A0A3Q3AKJ5 – Uncharacterized protein, Gallus gallus

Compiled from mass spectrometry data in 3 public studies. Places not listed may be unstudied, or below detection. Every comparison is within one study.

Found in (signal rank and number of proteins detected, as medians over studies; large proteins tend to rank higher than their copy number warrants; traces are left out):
- bursa of Fabricius (Gallus gallus with Reticuloendotheliosis virus); rank 2700 of 5600 (1 study)
- midbrain; rank 3000 of 5800 (1 study)

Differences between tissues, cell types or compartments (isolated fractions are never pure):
- migrasomes (trypsin) vs cell body [Gallus gallus embryo cells]: 1.9× higher (n=2)